== PP_0112 ABC transporter, periplasmic binding protein, putative in Pseudomonas putida ==

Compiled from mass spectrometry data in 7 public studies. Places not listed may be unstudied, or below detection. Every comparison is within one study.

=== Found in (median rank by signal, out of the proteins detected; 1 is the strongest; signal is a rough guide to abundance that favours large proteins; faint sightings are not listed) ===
* cultured cells — #650 of 1900 (6 studies, 470 to 840)

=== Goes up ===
* CRISPRi of PP_0812, PP_0815 vs control strain, in Pseudomonas putida KT2440 isoprenol-producing CRISPRi strains: 1.6x (n=3)

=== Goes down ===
* acetate vs glucose as carbon source, in Pseudomonas putida KT2440 wild-type strain cultures: 11x (n=3)
* glucose with acetate vs glucose alone, in Pseudomonas putida KT2440 wild-type strain cultures: 4.5x (n=3)
* 48 h vs 8 h in deepwell plates, in Pseudomonas putida KT2440 engineered strain 2595: 5x (n=3)
* gacA E197K and fabB L77P double mutant vs parental strain, both grown in 100 mM acetate, in genome-reduced Pseudomonas putida KT2440 SEM1.4 cells grown on acetate minimal medium: 6.1x (n=4)